Title: Pro-apoptotic serine protease NMA111 (LOC100809144) in Glycine max [A0A0R0HTR5]

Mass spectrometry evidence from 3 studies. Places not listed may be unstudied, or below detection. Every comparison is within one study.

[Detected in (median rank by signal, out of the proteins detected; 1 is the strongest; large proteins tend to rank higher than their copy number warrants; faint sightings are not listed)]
- leaf — #1100 of 7200 (1 study)
- radicle — #1800 of 3100 (1 study)
- root — #3600 of 5500 (1 study)